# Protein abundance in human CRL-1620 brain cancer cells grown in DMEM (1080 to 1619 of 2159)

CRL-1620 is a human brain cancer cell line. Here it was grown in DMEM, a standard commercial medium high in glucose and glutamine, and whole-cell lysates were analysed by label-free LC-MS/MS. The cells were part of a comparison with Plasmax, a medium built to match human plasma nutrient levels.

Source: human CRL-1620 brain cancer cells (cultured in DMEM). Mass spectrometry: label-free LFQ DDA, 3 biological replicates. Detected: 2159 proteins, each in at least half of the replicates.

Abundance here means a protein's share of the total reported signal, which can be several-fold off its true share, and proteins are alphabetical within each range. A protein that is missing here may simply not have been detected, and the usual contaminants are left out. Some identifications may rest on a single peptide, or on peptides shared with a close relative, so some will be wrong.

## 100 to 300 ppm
gene,name
ABHD10,"Palmitoyl-protein thioesterase ABHD10, mitochondrial"
ACO1,Cytoplasmic aconitate hydratase
ACSF2,"Medium-chain acyl-CoA ligase ACSF2, mitochondrial"
ACY1,Aminoacylase-1
ADRM1,Proteasomal ubiquitin receptor ADRM1
AIMP2,Aminoacyl tRNA synthase complex-interacting multifunctional protein 2
APP,Amyloid-beta precursor protein
BCLAF1,Bcl-2-associated transcription factor 1
BIN1,Myc box-dependent-interacting protein 1
BUB3,Mitotic checkpoint protein BUB3
CHD4,Chromodomain-helicase-DNA-binding protein 4
CLIP1,CAP-Gly domain-containing linker protein 1
CNDP2,Cytosolic non-specific dipeptidase
CPNE3,Copine-3
CRKL,Crk-like protein
CTBP1,C-terminal-binding protein 1
DCUN1D1,DCN1-like protein 1
DDX27,Probable ATP-dependent RNA helicase DDX27
DOHH,Deoxyhypusine hydroxylase
DPM1,Dolichol-phosphate mannosyltransferase subunit 1
ECI2,Enoyl-CoA delta isomerase 2
EIF3D,Eukaryotic translation initiation factor 3 subunit D
EIF3L,Eukaryotic translation initiation factor 3 subunit L
EWSR1,RNA-binding protein EWS
FLNC,Filamin-C
GBE1,"1,4-alpha-glucan-branching enzyme"
GLRX3,Glutaredoxin-3
IGF2BP3,Insulin-like growth factor 2 mRNA-binding protein 3
IMPA1,Inositol monophosphatase 1
IPO9,Importin-9
ITPA,Inosine triphosphate pyrophosphatase
KARS,
LACTB2,Endoribonuclease LACTB2
LAMB1,Laminin subunit beta-1
LARP1,La-related protein 1
LETM1,Mitochondrial proton/calcium exchanger protein
MACF1,
MLEC,Malectin
MOGS,Mannosyl-oligosaccharide glucosidase
MSI2,RNA-binding protein Musashi homolog 2
NAGLU,Alpha-N-acetylglucosaminidase
NDUFV2,"NADH dehydrogenase [ubiquinone] flavoprotein 2, mitochondrial"
NUCB1,Nucleobindin-1
NUFIP2,FMR1-interacting protein NUFIP2
NUMA1,Nuclear mitotic apparatus protein 1
PAFAH1B3,Platelet-activating factor acetylhydrolase IB subunit alpha1
PAPSS1,Bifunctional 3'-phosphoadenosine 5'-phosphosulfate synthase 1
PGRMC2,Membrane-associated progesterone receptor component 2
PPIE,Peptidyl-prolyl cis-trans isomerase E
PPP6C,Serine/threonine-protein phosphatase 6 catalytic subunit
PSMC5,26S proteasome regulatory subunit 8
PURB,Transcriptional regulator protein Pur-beta
QSOX2,Sulfhydryl oxidase 2
RBM25,RNA-binding protein 25
RBM8A,RNA-binding protein 8A
RPL5,Large ribosomal subunit protein uL18
RTCB,RNA-splicing ligase RtcB homolog
RUVBL2,RuvB-like 2
SARNP,SAP domain-containing ribonucleoprotein
SCRN3,Secernin-3
SP1,Transcription factor Sp1
SRI,Sorcin
SRP9,Signal recognition particle 9 kDa protein
SRPRB,Signal recognition particle receptor subunit beta
STAT1,Signal transducer and activator of transcription 1-alpha/beta
TFRC,Transferrin receptor protein 1
TOLLIP,Toll-interacting protein
TOMM22,Mitochondrial import receptor subunit TOM22 homolog
TOMM70A,
TUBA4A,Tubulin alpha-4A chain
UBE2L6,Ubiquitin/ISG15-conjugating enzyme E2 L6
UBFD1,Ubiquitin domain-containing protein UBFD1
ZNF428,Zinc finger protein 428

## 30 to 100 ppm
gene name,protein
AAGAB,Alpha- and gamma-adaptin-binding protein p34
AAK1,AP2-associated protein kinase 1
ABCE1,ATP-binding cassette sub-family E member 1
ABCF1,ATP-binding cassette sub-family F member 1
ABHD11,sn-1-specific diacylglycerol lipase ABHD11
ACAA1,"3-ketoacyl-CoA thiolase, peroxisomal"
ACACA,Acetyl-CoA carboxylase 1
ACAD9,"Complex I assembly factor ACAD9, mitochondrial"
ACAT1,"Acetyl-CoA acetyltransferase, mitochondrial"
ACOT9,"Acyl-coenzyme A thioesterase 9, mitochondrial"
ACTR1B,Beta-centractin
ADA,Adenosine deaminase
ADK,Adenosine kinase
AGPS,"Alkyldihydroxyacetonephosphate synthase, peroxisomal"
AIMP1,Aminoacyl tRNA synthase complex-interacting multifunctional protein 1
AK3,"GTP:AMP phosphotransferase AK3, mitochondrial"
AK4,"Adenylate kinase 4, mitochondrial"
AKAP2,
AKAP8,A-kinase anchor protein 8
AKT1S1,Proline-rich AKT1 substrate 1
ALAD,Delta-aminolevulinic acid dehydratase
ALDH18A1,Delta-1-pyrroline-5-carboxylate synthase
ALG2,"Alpha-1,3/1,6-mannosyltransferase ALG2"
AMPH,Amphiphysin
ANKFY1,Rabankyrin-5
ANXA8L2,
AP1B1,AP-1 complex subunit beta-1
AP1G1,AP-1 complex subunit gamma-1
AP2A2,AP-2 complex subunit alpha-2
AP3S1,AP-3 complex subunit sigma-1
ARCN1,Coatomer subunit delta
ARF6,ADP-ribosylation factor 6
ARFIP1,Arfaptin-1
ARL1,ADP-ribosylation factor-like protein 1
ARL2BP,ADP-ribosylation factor-like protein 2-binding protein
ARMT1,Damage-control phosphatase ARMT1
ARPC5,Actin-related protein 2/3 complex subunit 5
ASNS,Asparagine synthetase [glutamine-hydrolyzing]
ATP1A1,Sodium/potassium-transporting ATPase subunit alpha-1
ATP1B3,Sodium/potassium-transporting ATPase subunit beta-3
ATP2B4,Plasma membrane calcium-transporting ATPase 4
ATP5J2,
ATP6V1E1,V-type proton ATPase subunit E 1
ATXN10,Ataxin-10
BAD,Bcl2-associated agonist of cell death
BAX,Apoptosis regulator BAX
BCL2L1,Bcl-2-like protein 1
BPNT1,"3'(2'),5'-bisphosphate nucleotidase 1"
BTF3L4,Transcription factor BTF3 homolog 4
BZW2,eIF5-mimic protein 1
C11orf54,Ester hydrolase C11orf54
C11orf98,Uncharacterized protein C11orf98
C1orf167,Uncharacterized protein C1orf167
C20orf27,
CAD,Multifunctional protein CAD
CAMK1,Calcium/calmodulin-dependent protein kinase type 1
CARM1,Histone-arginine methyltransferase CARM1
CASP3,Caspase-3
CBR3,Carbonyl reductase [NADPH] 3
CCDC124,Coiled-coil domain-containing protein 124
CCDC86,Coiled-coil domain-containing protein 86
CD9,CD9 antigen
CDC5L,Cell division cycle 5-like protein
CDK1,Cyclin-dependent kinase 1
CDK6,Cyclin-dependent kinase 6
CHCHD4,Mitochondrial intermembrane space import and assembly protein 40
CHERP,Calcium homeostasis endoplasmic reticulum protein
CKAP5,Cytoskeleton-associated protein 5
CLASP1,CLIP-associating protein 1
CLIC3,Chloride intracellular channel protein 3
CLPP,"ATP-dependent Clp protease proteolytic subunit, mitochondrial"
CLPTM1,Putative lipid scramblase CLPTM1
CLU,Clusterin
CMBL,Carboxymethylenebutenolidase homolog
CNPY4,Protein canopy homolog 4
COASY,Bifunctional coenzyme A synthase
COL3A1,Collagen alpha-1(III) chain
COL8A1,Collagen alpha-1(VIII) chain
COLGALT1,Procollagen galactosyltransferase 1
COMMD3,COMM domain-containing protein 3
COPRS,Coordinator of PRMT5 and differentiation stimulator
COPS6,COP9 signalosome complex subunit 6
COPS7A,COP9 signalosome complex subunit 7a
CORO7,Coronin-7
CPOX,"Oxygen-dependent coproporphyrinogen-III oxidase, mitochondrial"
CRAT,Carnitine O-acetyltransferase
CRELD1,Protein disulfide isomerase CRELD1
CRYZL1,Quinone oxidoreductase-like protein 1
CTNND1,Catenin delta-1
CTSL,Procathepsin L
DAB2,Disabled homolog 2
DCBLD2,"Discoidin, CUB and LCCL domain-containing protein 2"
DCTN3,Dynactin subunit 3
DCTPP1,dCTP pyrophosphatase 1
DCXR,L-xylulose reductase
DDAH1,"N(G),N(G)-dimethylarginine dimethylaminohydrolase 1"
DDR2,Discoidin domain-containing receptor 2
DDRGK1,DDRGK domain-containing protein 1
DDX19A,ATP-dependent RNA helicase DDX19A
DDX21,Nucleolar RNA helicase 2
DDX39A,ATP-dependent RNA helicase DDX39A
DDX6,Probable ATP-dependent RNA helicase DDX6
DES,Desmin
DHPS,Deoxyhypusine synthase
DHX15,ATP-dependent RNA helicase DHX15
DIAPH1,Protein diaphanous homolog 1
DLG1,Disks large homolog 1
DNAJB11,DnaJ homolog subfamily B member 11
DNAJC7,DnaJ homolog subfamily C member 7
DNM1L,Dynamin-1-like protein
DNM2,Dynamin-2
DNPEP,Aspartyl aminopeptidase
DPP9,Dipeptidyl peptidase 9
DTD1,D-aminoacyl-tRNA deacylase 1
DUSP3,Dual specificity protein phosphatase 3
DUT,"Deoxyuridine 5'-triphosphate nucleotidohydrolase, mitochondrial"
DYNC1LI2,Cytoplasmic dynein 1 light intermediate chain 2
DYSF,Dysferlin
ECE1,Endothelin-converting enzyme 1
EEA1,Early endosome antigen 1
EEF1E1,Eukaryotic translation elongation factor 1 epsilon-1
EFHD2,EF-hand domain-containing protein D2
EHD4,EH domain-containing protein 4
EIF2AK2,"Interferon-induced, double-stranded RNA-activated protein kinase"
EIF3E,Eukaryotic translation initiation factor 3 subunit E
EIF3G,Eukaryotic translation initiation factor 3 subunit G
EIF3K,Eukaryotic translation initiation factor 3 subunit K
EIF5,Eukaryotic translation initiation factor 5
ELAC2,Zinc phosphodiesterase ELAC protein 2
EML4,Echinoderm microtubule-associated protein-like 4
ENSA,Alpha-endosulfine
EPB41L1,Band 4.1-like protein 1
EPDR1,Mammalian ependymin-related protein 1
EPHB3,Ephrin type-B receptor 3
EPN1,Epsin-1
EPS15L1,Epidermal growth factor receptor substrate 15-like 1
ERLIN2,Erlin-2
ETFB,Electron transfer flavoprotein subunit beta
FAF2,FAS-associated factor 2
FAH,Fumarylacetoacetase
FAHD1,"Oxaloacetate tautomerase FAHD1, mitochondrial"
FAHD2A,"Oxaloacetate tautomerase FAHD2A, mitochondrial"
FAM120A,Constitutive coactivator of PPAR-gamma-like protein 1
FAM21A,
FAM49B,
FAM96B,
FARSB,Phenylalanine--tRNA ligase beta subunit
FERMT2,Fermitin family homolog 2
FHL3,Four and a half LIM domains protein 3
FKBP8,Peptidyl-prolyl cis-trans isomerase FKBP8
FLII,Protein flightless-1 homolog
FSTL1,Follistatin-related protein 1
FTSJ3,pre-rRNA 2'-O-ribose RNA methyltransferase FTSJ3
FUBP1,Far upstream element-binding protein 1
FUCA2,Plasma alpha-L-fucosidase
G3BP2,Ras GTPase-activating protein-binding protein 2
GALE,UDP-glucose 4-epimerase
GALK1,Galactokinase
GALNS,N-acetylgalactosamine-6-sulfatase
GALNT2,Polypeptide N-acetylgalactosaminyltransferase 2
GFPT1,Glutamine--fructose-6-phosphate aminotransferase [isomerizing] 1
GGH,Gamma-glutamyl hydrolase
GID8,Glucose-induced degradation protein 8 homolog
GLG1,Golgi apparatus protein 1
GLUL,Glutamine synthetase
GNAS,
GNB4,Guanine nucleotide-binding protein subunit beta-4
GOLGA2,Golgin subfamily A member 2
GPS1,COP9 signalosome complex subunit 1
GRHPR,Glyoxylate reductase/hydroxypyruvate reductase
GRWD1,Glutamate-rich WD repeat-containing protein 1
GSDMD,Gasdermin-D
GSPT1,Eukaryotic peptide chain release factor GTP-binding subunit ERF3A
GSR,"Glutathione reductase, mitochondrial"
GSTM2,Glutathione S-transferase Mu 2
GUK1,Guanylate kinase
GUSB,Beta-glucuronidase
GYG1,Glycogenin-1
HAT1,Histone acetyltransferase type B catalytic subunit
HCCS,Holocytochrome c-type synthase
HCFC1,Host cell factor 1
HM13,Signal peptide peptidase
HMOX2,Heme oxygenase 2
HN1L,
HOOK3,Protein Hook homolog 3
HPCAL1,Hippocalcin-like protein 1
HRSP12,
HS1BP3,HCLS1-binding protein 3
HTATSF1,17S U2 SnRNP complex component HTATSF1
HTRA2,"Serine protease HTRA2, mitochondrial"
HUWE1,E3 ubiquitin-protein ligase HUWE1
IARS2,"Isoleucine--tRNA ligase, mitochondrial"
IDH3A,"Isocitrate dehydrogenase [NAD] subunit alpha, mitochondrial"
IDH3B,"Isocitrate dehydrogenase [NAD] subunit beta, mitochondrial"
IDS,Iduronate 2-sulfatase
IFI16,Gamma-interferon-inducible protein 16
IFITM1,Interferon-induced transmembrane protein 1
IKBKG,NF-kappa-B essential modulator
IPO4,Importin-4
IRGQ,Immunity-related GTPase family Q protein
IST1,IST1 homolog
ITGA2,Integrin alpha-2
ITGAV,Integrin alpha-V
JAGN1,Protein jagunal homolog 1
KANK2,KN motif and ankyrin repeat domain-containing protein 2
KDELC2,
KPNA3,Importin subunit alpha-4
KRI1,Protein KRI1 homolog
L1CAM,Neural cell adhesion molecule L1
LAMC1,Laminin subunit gamma-1
LEPRE1,
LIN7C,Protein lin-7 homolog C
LMNB2,Lamin-B2
LMO7,LIM domain only protein 7
LSM12,Protein LSM12
LUC7L3,Luc7-like protein 3
LYPLA1,Acyl-protein thioesterase 1
MAN2A1,Alpha-mannosidase 2
MANF,Mesencephalic astrocyte-derived neurotrophic factor
MAP7D1,MAP7 domain-containing protein 1
MARS,
MAVS,Mitochondrial antiviral-signaling protein
MCCC2,"Methylcrotonoyl-CoA carboxylase beta chain, mitochondrial"
MCM2,DNA replication licensing factor MCM2
MCM3,DNA replication licensing factor MCM3
MCM4,DNA replication licensing factor MCM4
MCM7,DNA replication licensing factor MCM7
MEA1,Male-enhanced antigen 1
METAP2,Methionine aminopeptidase 2
MFI2,
MGST3,"Glutathione S-transferase 3, mitochondrial"
MIF,Macrophage migration inhibitory factor
MLLT4,
MMS19,MMS19 nucleotide excision repair protein homolog
MNAT1,CDK-activating kinase assembly factor MAT1
MOB4,MOB-like protein phocein
MPDU1,Mannose-P-dolichol utilization defect 1 protein
MPST,3-mercaptopyruvate sulfurtransferase
MRPL12,Large ribosomal subunit protein bL12m
MRPL49,Large ribosomal subunit protein mL49
MSMO1,Methylsterol monooxygenase 1
MSRA,Mitochondrial peptide methionine sulfoxide reductase
MTDH,Protein LYRIC
MTHFD1,"C-1-tetrahydrofolate synthase, cytoplasmic"
MVD,Diphosphomevalonate decarboxylase
MVK,Mevalonate kinase
MYH10,Myosin-10
NAE1,NEDD8-activating enzyme E1 regulatory subunit
NAPA,Alpha-soluble NSF attachment protein
NARS,
NCEH1,Neutral cholesterol ester hydrolase 1
NDC1,Nucleoporin NDC1
NDUFA5,NADH dehydrogenase [ubiquinone] 1 alpha subcomplex subunit 5
NDUFB11,"NADH dehydrogenase [ubiquinone] 1 beta subcomplex subunit 11, mitochondrial"
NDUFS2,"NADH dehydrogenase [ubiquinone] iron-sulfur protein 2, mitochondrial"
NDUFV1,"NADH dehydrogenase [ubiquinone] flavoprotein 1, mitochondrial"
NHP2L1,
NIT1,Deaminated glutathione amidase
NOL3,Nucleolar protein 3
NOMO3,BOS complex subunit NOMO3
NPC1,NPC intracellular cholesterol transporter 1
NQO2,Ribosyldihydronicotinamide dehydrogenase [quinone]
NRBP1,Nuclear receptor-binding protein
NSDHL,"Sterol-4-alpha-carboxylate 3-dehydrogenase, decarboxylating"
NSF,Vesicle-fusing ATPase
NSUN2,RNA cytosine C(5)-methyltransferase NSUN2
NT5C,"5'(3')-deoxyribonucleotidase, cytosolic type"
NUDCD2,NudC domain-containing protein 2
NUDCD3,NudC domain-containing protein 3
NUDT1,Oxidized purine nucleoside triphosphate hydrolase
NUDT2,Bis(5'-nucleosyl)-tetraphosphatase [asymmetrical]
NUP107,Nuclear pore complex protein Nup107
NUP88,Nuclear pore complex protein Nup88
NUP93,Nuclear pore complex protein Nup93
OAT,"Ornithine aminotransferase, mitochondrial"
OPTN,Optineurin
OSBPL8,Oxysterol-binding protein-related protein 8
OXCT1,"Succinyl-CoA:3-ketoacid coenzyme A transferase 1, mitochondrial"
P4HA2,Prolyl 4-hydroxylase subunit alpha-2
PABPC4,Polyadenylate-binding protein 4
PABPN1,Polyadenylate-binding protein 2
PAFAH1B1,Platelet-activating factor acetylhydrolase IB subunit beta
PAIP1,Polyadenylate-binding protein-interacting protein 1
PAIP2,Polyadenylate-binding protein-interacting protein 2
PAWR,PRKC apoptosis WT1 regulator protein
PBXIP1,Pre-B-cell leukemia transcription factor-interacting protein 1
PCYT1A,Choline-phosphate cytidylyltransferase A
PCYT2,Ethanolamine-phosphate cytidylyltransferase
PDCD4,Programmed cell death protein 4
PDCD6,Programmed cell death protein 6
PDE1C,"Dual specificity calcium/calmodulin-dependent 3',5'-cyclic nucleotide phosphodiesterase 1C"
PFAS,Phosphoribosylformylglycinamidine synthase
PFDN6,Prefoldin subunit 6
PGM3,Phosphoacetylglucosamine mutase
PIN1,Peptidyl-prolyl cis-trans isomerase NIMA-interacting 1
PIR,Pirin
PLAT,Tissue-type plasminogen activator
PLOD1,"Procollagen-lysine,2-oxoglutarate 5-dioxygenase 1"
PMM2,Phosphomannomutase 2
PNN,Pinin
POLR2H,"DNA-directed RNA polymerases I, II, and III subunit RPABC3"
POLR2I,DNA-directed RNA polymerase II subunit RPB9
PPA2,"Inorganic pyrophosphatase 2, mitochondrial"
PPIF,"Peptidyl-prolyl cis-trans isomerase F, mitochondrial"
PPIH,Peptidyl-prolyl cis-trans isomerase H
PPM1B,Protein phosphatase 1B
PPP2CB,Serine/threonine-protein phosphatase 2A catalytic subunit beta isoform
PPP2R2A,Serine/threonine-protein phosphatase 2A 55 kDa regulatory subunit B alpha isoform
PPP3R1,Calcineurin subunit B type 1
PPP4C,Serine/threonine-protein phosphatase 4 catalytic subunit
PPP6R1,Serine/threonine-protein phosphatase 6 regulatory subunit 1
PPP6R3,Serine/threonine-protein phosphatase 6 regulatory subunit 3
PRKACG,cAMP-dependent protein kinase catalytic subunit gamma
PRMT5,Protein arginine N-methyltransferase 5
PRPF31,U4/U6 small nuclear ribonucleoprotein Prp31
PRPS1,Ribose-phosphate pyrophosphokinase 1
PSMB9,Proteasome subunit beta type-9
PSMC6,26S proteasome regulatory subunit 10B
PSMD5,26S proteasome non-ATPase regulatory subunit 5
PSMD6,26S proteasome non-ATPase regulatory subunit 6
PSMD8,26S proteasome non-ATPase regulatory subunit 8
PSMD9,26S proteasome non-ATPase regulatory subunit 9
PSMG1,Proteasome assembly chaperone 1
PTK7,Inactive tyrosine-protein kinase 7
PTPN1,Tyrosine-protein phosphatase non-receptor type 1
PTPN11,Tyrosine-protein phosphatase non-receptor type 11
PTPN12,Tyrosine-protein phosphatase non-receptor type 12
PURA,Transcriptional activator protein Pur-alpha
RAB6C,Ras-related protein Rab-6C
RABEP2,Rab GTPase-binding effector protein 2
RAI14,Ankycorbin
RALA,Ras-related protein Ral-A
RALB,Ras-related protein Ral-B
RBM39,RNA-binding protein 39
RBM4,RNA-binding protein 4
RDX,Radixin
RECQL,ATP-dependent DNA helicase Q1
REXO2,"Oligoribonuclease, mitochondrial"
RHEB,GTP-binding protein Rheb
RHOG,Rho-related GTP-binding protein RhoG
RIC1,Guanine nucleotide exchange factor subunit RIC1
RIC8A,Chaperone Ric-8A
RMDN3,Regulator of microtubule dynamics protein 3
RNF181,E3 ubiquitin-protein ligase RNF181
RNPS1,RNA-binding protein with serine-rich domain 1
RPA1,Replication protein A 70 kDa DNA-binding subunit
RPE,Ribulose-phosphate 3-epimerase
RPL10,Large ribosomal subunit protein uL16
RPL13,Large ribosomal subunit protein eL13
RPL13A,Large ribosomal subunit protein uL13
RPL18A,Large ribosomal subunit protein eL20
RPL32,Large ribosomal subunit protein eL32
RPL38,Large ribosomal subunit protein eL38
RPL4,Large ribosomal subunit protein uL4
RPS27L,Ribosomal protein eS27-like
RRAS2,Ras-related protein R-Ras2
RSL1D1,Ribosomal L1 domain-containing protein 1
RSU1,Ras suppressor protein 1
RTN1,Reticulon-1
RUFY1,RUN and FYVE domain-containing protein 1
RWDD1,RWD domain-containing protein 1
SAMM50,Sorting and assembly machinery component 50 homolog
SARS2,"Serine--tRNA ligase, mitochondrial"
SART1,U4/U6.U5 tri-snRNP-associated protein 1
SART3,"Spliceosome associated factor 3, U4/U6 recycling protein"
SCCPDH,Saccharopine dehydrogenase-like oxidoreductase
SCP2,Sterol carrier protein 2
SDCBP,Syntenin-1
SDHB,"Succinate dehydrogenase [ubiquinone] iron-sulfur subunit, mitochondrial"
SEC16A,Protein transport protein Sec16A
SEC23B,Protein transport protein Sec23B
SEC23IP,SEC23-interacting protein
SEC24A,Protein transport protein Sec24A
SEC24C,Protein transport protein Sec24C
SEC61A1,Protein transport protein Sec61 subunit alpha isoform 1
SERPINE2,Glia-derived nexin
SETD7,Histone-lysine N-methyltransferase SETD7
SF3A1,Splicing factor 3A subunit 1
SF3A3,Splicing factor 3A subunit 3
SGSH,N-sulphoglucosamine sulphohydrolase
SH3GL1,Endophilin-A2
SH3GLB2,Endophilin-B2
SLC25A1,"Tricarboxylate transport protein, mitochondrial"
SLC25A13,"Electrogenic aspartate/glutamate antiporter SLC25A13, mitochondrial"
SLC39A14,Metal cation symporter ZIP14
SLC7A5,Large neutral amino acids transporter small subunit 1
SLC8A1,Sodium/calcium exchanger 1
SMAP,Small acidic protein
SMARCC2,SWI/SNF complex subunit SMARCC2
SMC3,Structural maintenance of chromosomes protein 3
SNRPB2,U2 small nuclear ribonucleoprotein B''
SNRPE,Small nuclear ribonucleoprotein E
SNRPF,Small nuclear ribonucleoprotein F
SNX1,Sorting nexin-1
SNX12,Sorting nexin-12
SNX17,Sorting nexin-17
SNX3,Sorting nexin-3
SNX6,Sorting nexin-6
SPR,Sepiapterin reductase
SPTLC1,Serine palmitoyltransferase 1
SRP54,Signal recognition particle subunit SRP54
SRP68,Signal recognition particle subunit SRP68
SRPR,
SRSF11,Serine/arginine-rich splicing factor 11
SSRP1,FACT complex subunit SSRP1
STAM,Signal transducing adapter molecule 1
STK24,Serine/threonine-protein kinase 24
STK39,STE20/SPS1-related proline-alanine-rich protein kinase
STT3B,Dolichyl-diphosphooligosaccharide--protein glycosyltransferase subunit STT3B
STX7,Syntaxin-7
STXBP1,Syntaxin-binding protein 1
SUCLA2,"Succinate--CoA ligase [ADP-forming] subunit beta, mitochondrial"
SUCLG1,"Succinate--CoA ligase [ADP/GDP-forming] subunit alpha, mitochondrial"
SULT1A2,Sulfotransferase 1A2
SUMF2,Inactive C-alpha-formylglycine-generating enzyme 2
SUPT16H,FACT complex subunit SPT16
SUPT5H,Transcription elongation factor SPT5
SWAP70,Switch-associated protein 70
TAGLN,Transgelin
TATDN1,Deoxyribonuclease TATDN1
TBC1D9B,TBC1 domain family member 9B
TBCD,Tubulin-specific chaperone D
TCOF1,Treacle protein
THRAP3,Thyroid hormone receptor-associated protein 3
TIAL1,Nucleolysin TIAR
TIMM44,Mitochondrial import inner membrane translocase subunit TIM44
TM9SF3,Transmembrane 9 superfamily member 3
TOM1,Target of Myb1 membrane trafficking protein
TOP1,DNA topoisomerase 1
TOP2A,DNA topoisomerase 2-alpha
TPMT,Thiopurine S-methyltransferase
TRAP1,"Heat shock protein 75 kDa, mitochondrial"
TSNAX,Translin-associated protein X
TSTA3,
TTC1,Tetratricopeptide repeat protein 1
TUBA1C,Tubulin alpha-1C chain
TWF1,Twinfilin-1
TXNL1,Thioredoxin-like protein 1
U2AF1,Splicing factor U2AF 35 kDa subunit
U2SURP,U2 snRNP-associated SURP motif-containing protein
UAP1,UDP-N-acetylhexosamine pyrophosphorylase
UBA2,SUMO-activating enzyme subunit 2
UBA3,NEDD8-activating enzyme E1 catalytic subunit
UBA6,Ubiquitin-like modifier-activating enzyme 6
UBE2I,SUMO-conjugating enzyme UBC9
UBXN4,UBX domain-containing protein 4
UCHL5,Ubiquitin carboxyl-terminal hydrolase isozyme L5
UFD1L,
UMPS,Uridine 5'-monophosphate synthase
UNC13D,Protein unc-13 homolog D
UNC45A,Protein unc-45 homolog A
UPF1,Regulator of nonsense transcripts 1
USO1,General vesicular transport factor p115
USP10,Ubiquitin carboxyl-terminal hydrolase 10
USP9X,Ubiquitin carboxyl-terminal hydrolase 9X
VKORC1,Vitamin K epoxide reductase complex subunit 1
VPS26A,Vacuolar protein sorting-associated protein 26A
VPS29,Vacuolar protein sorting-associated protein 29
WBP2,WW domain-binding protein 2
WDR77,Methylosome protein WDR77
WIBG,
XPOT,Exportin-T
YBX3,Y-box-binding protein 3
YIPF2,Protein YIPF2
ZC3H15,Zinc finger CCCH domain-containing protein 15
ZMPSTE24,CAAX prenyl protease 1 homolog
ZRANB2,Zinc finger Ran-binding domain-containing protein 2